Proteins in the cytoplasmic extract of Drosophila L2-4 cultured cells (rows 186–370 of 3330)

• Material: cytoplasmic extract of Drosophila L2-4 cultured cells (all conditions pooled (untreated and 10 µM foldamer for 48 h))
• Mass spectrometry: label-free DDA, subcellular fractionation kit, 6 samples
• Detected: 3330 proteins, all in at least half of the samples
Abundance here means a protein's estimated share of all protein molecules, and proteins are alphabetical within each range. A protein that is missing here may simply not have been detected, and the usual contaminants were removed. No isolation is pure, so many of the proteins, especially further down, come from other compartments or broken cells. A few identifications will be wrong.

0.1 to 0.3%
Coactosin-like protein (Dmel\CG6891); NTF2-related export protein (Ntf-2); Proteasome subunit alpha type-2 (Prosalpha2); Reticulocalbin-3 (scf).

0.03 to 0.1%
Asparagine--tRNA ligase (Aats-asn); Histidine--tRNA ligase (Aats-his); Threonyl-tRNA synthetase (Aats-thr); Valine--tRNA ligase (Aats-val); Uncharacterized protein (Acat2); Adenylosuccinate synthetase (Adss); Adenosylhomocysteinase (Ahcy); Adenylate kinase 2 (Ak2); A kinase anchor protein 200, isoform D (Akap200); Aldehyde dehydrogenase (Aldh); Phenylalanine--tRNA ligase alpha subunit (alpha-PheRS); Uncharacterized protein, isoform A (anon-WO0172774.89); Acidic leucine-rich nuclear phosphoprotein 32 family member A (Anp32a); Aldo-keto reductase 1B (Ar1); LD24696p (Ar4); LD24679p (Ar5); Activity-regulated cytoskeleton associated protein 1 (Arc1); Actin-related protein 3 (Arp3).
Actin-related protein 2/3 complex subunit 4 (Arpc4); Arginine methyltransferase 1 (Art1); ATP synthase, delta subunit, isoform A (ATPsyndelta); Serine-arginine protein 55 (B52); Barrier-to-autointegration factor (baf); Ubiquitin-conjugating enzyme E2 N (ben); ATP synthase subunit alpha, mitochondrial (blw); Protein disulfide-isomerase A6 homolog (CaBP1); Chromatin assembly factor 1 p55 subunit (Caf1-55); Calmodulin (Cam); Cathepsin D (cathD); T-complex protein 1 subunit delta (CCT4); LD44221p (CG11005); Translation machinery-associated protein 7 homolog (CG13364); Obg-like ATPase 1 (CG1354); Cold shock domain-containing protein CG9705 (CG9705); Clathrin heavy chain (Chc); Filamin-A (cher).
Ciboulot, isoform A (cib); Thioredoxin domain-containing protein 17 (cl); F-actin-capping protein subunit alpha (cpa); F-actin-capping protein subunit beta (cpb); Cytosolic Prostaglandin E synthase (cPges); Probable citrate synthase, mitochondrial (Cs1); Cytochrome c-2 (Cyt-c-p); UMP-CMP kinase (Dak1); Coatomer subunit delta (deltaCOP); Dipeptidase B, isoform A (Dip-B); Protein dj-1beta (dj-1beta); LD34157p (Dmel\CG10184); SD05439p1 (Dmel\CG10512); 10 kDa heat shock protein, mitochondrial (Dmel\CG11267); GH15213p (Dmel\CG12065); RE01652p (Dmel\CG12171); LD43819p (Dmel\CG1416); Peptidylprolyl isomerase (Dmel\CG14715).
Glyoxalase domain-containing protein 4 (Dmel\CG1532); Tubulin-specific chaperone A (Dmel\CG1890); Uncharacterized protein, isoform A (Dmel\CG31075); Calcyclin-binding protein (Dmel\CG3226); Prolyl endopeptidase (Dmel\CG5355); LD23561p (Dmel\CG5854); Inositol-1-monophosphatase (Dmel\CG9391); Putative peptidyl-prolyl cis-trans isomerase dodo (dod); Dodeca-satellite-binding protein 1, isoform A (Dp1); DnaJ-like-2, isoform A (Droj2); Ubiquitin-conjugating enzyme E2-17 kDa (eff); EG:25E8.1 protein (EG:25E8.1); Eukaryotic translation initiation factor 2 subunit 1 (eIF2alpha); Eukaryotic translation initiation factor 2 subunit 3 (eIF2gamma); Eukaryotic translation initiation factor 3 subunit H (eIF3h); Eukaryotic translation initiation factor 3 subunit I (eIF3i); Eukaryotic translation initiation factor 3 subunit K (eIF3k); Eukaryotic translation initiation factor 6 (eIF6).
Gamma-cystathionase (Eip55E); Exportin-1 (emb); Fatty acid synthase 1, isoform A (FASN1); Alcohol dehydrogenase class-3 (Fdh); rRNA 2'-O-methyltransferase fibrillarin (Fib); Glyceraldehyde-3-phosphate dehydrogenase 1 (Gapdh1); Glyoxalase I (Glo1); Glycine--tRNA ligase (GlyRS); Glutamate oxaloacetate transaminase 1, isoform A (Got1); Heat shock protein 83 (Gp93); FI01423p (GstE3); Glutathione S transferase O3 (GstO3); ATP-dependent RNA helicase WM6 (Hel25E); Histidine triad nucleotide binding protein 1, isoform B (HINT1); Hsc70-interacting protein 2 (HIP-R/HIP); Histone H2A (His2A); Histone H2A.v (His2Av); Heterogeneous nuclear ribonucleoprotein 27C (Hrb27C).
Heat shock 70 kDa protein cognate 1 (Hsc70-1); Heat shock 70 kDa protein cognate 5 (Hsc70-5); Microtubule-associated protein Jupiter (Jupiter); FI07923p (Karybeta3); Protein krasavietz (kra); LD30155p (lost); Mesencephalic astrocyte-derived neurotrophic factor homolog (Manf); Malate dehydrogenase (Mdh1); Myosin-2 essential light chain (Mlc-c); Protein Mo25 (Mo25); D-Importin 7/RanBP7 (msk); Nuclear autoantigenic sperm protein homolog (Nasp); Bifunctional methylenetetrahydrofolate dehydrogenase/cyclohydrolase, mitochondrial (Nmdmc); Nuclear migration protein nudC (nudC); Bifunctional phosphoribosylaminoimidazole carboxylase/phosphoribosylaminoimidazole succinocarboxamide synthetase (Paics); Importin subunit alpha (Pen); Leukotriene A(4) hydrolase (pepCG10602); Probable prefoldin subunit 6 (Pfdn6).
Phosphoglycerate kinase (Pgk); Phosphoglycerate mutase (Pglym78); GH03305p (Phgdh); Phosphomannomutase (Pmm2); RuvB-like helicase 1 (pont); Serine/threonine-protein phosphatase PP2A 65 kDa regulatory subunit (Pp2A-29B); Proteasome subunit alpha type-6 (Prosalpha1); Proteasome subunit alpha type-4 (Prosalpha3); Proteasome subunit alpha type-7-1 (Prosalpha4); Proteasome subunit alpha type-5 (Prosalpha5); Proteasome subunit alpha type-1 (Prosalpha6); Proteasome subunit beta (Prosbeta1); Proteasome subunit beta (Prosbeta2); Proteasome subunit beta type-3 (Prosbeta3); Proteasome subunit beta (Prosbeta4); Proteasome subunit beta (Prosbeta5); Proteasome subunit beta type-4 (Prosbeta7); 1-Cys peroxiredoxin (Prx2540-2).
FI01544p (Rab1); LD39986p (Rab10); Ras-related protein Rap1 (Rap1); Ribonucleoside-diphosphate reductase subunit M2 (RnrS); Replication protein A 70 kDa DNA-binding subunit (RPA1); CG9273 protein (RPA2); GEO08380p1 (RPA3); Large ribosomal subunit protein uL16 (RpL10); Large ribosomal subunit protein eL29 (RpL29); 26S proteasome non-ATPase regulatory subunit 2 (Rpn1); 26S proteasome non-ATPase regulatory subunit 4 (Rpn10); 26S proteasome non-ATPase regulatory subunit 14 (Rpn11); 26S proteasome non-ATPase regulatory subunit 8 (Rpn12); 26S proteasome non-ATPase regulatory subunit 1 (Rpn2); Probable 26S proteasome non-ATPase regulatory subunit 3 (Rpn3); GH11341p (Rpn5); 26S proteasome non-ATPase regulatory subunit 11 (Rpn6); 26S proteasome non-ATPase regulatory subunit 6 (Rpn7).
26S proteasome non-ATPase regulatory subunit 7 (Rpn8); 26S proteasome non-ATPase regulatory subunit 13 (Rpn9); Small ribosomal subunit protein uS10 (RpS20); 26S proteasome regulatory subunit 7 (Rpt1); 26S proteasome regulatory subunit 4 (Rpt2); 26S proteasome regulatory complex subunit p48A (Rpt3); Regulatory particle triple-A ATPase 4 (Rpt4); 26S proteasome regulatory complex subunit p50 (Rpt5); 26S proteasome regulatory subunit 8 (Rpt6); S-adenosylmethionine synthase (Sams); 3-hydroxyacyl-CoA dehydrogenase type-2 (scu); Protein SEC13 homolog (Sec13); Protein seele (sel); Protein SET (Set); UDP-glucose 6-dehydrogenase (sgl); LD24721p (Sgt); SH3 domain-binding glutamic acid-rich protein homolog (Sh3beta); Charged multivesicular body protein 4 (shrb).
SD11922p (Spn55B); Myosin regulatory light chain sqh (sqh); Heterochromatin protein 1 (Su(var)205); EF-hand domain-containing protein D2 homolog (Swip-1); Signal sequence receptor subunit delta (Tapdelta); Tropomyosin 1, isoform Q (Tm1); Staphylococcal nuclease domain-containing protein 1 (Tudor-SN); AT08565p (Txl); Ubiquitin carboxyl-terminal hydrolase (Uch); Ubiquitin carboxyl-terminal hydrolase (Uch-L5); GEO06356p1 (Uev1A); Ubiquitin-fold modifier 1 (Ufm1); RutC family protein UK114 (UK114); Ubiquitin carboxyl-terminal hydrolase (Usp14); V-type proton ATPase subunit G (Vha13); V-type proton ATPase subunit C (Vha44); SD06613p (vig2); Vinculin (Vinc).
Zipper, isoform C (zip).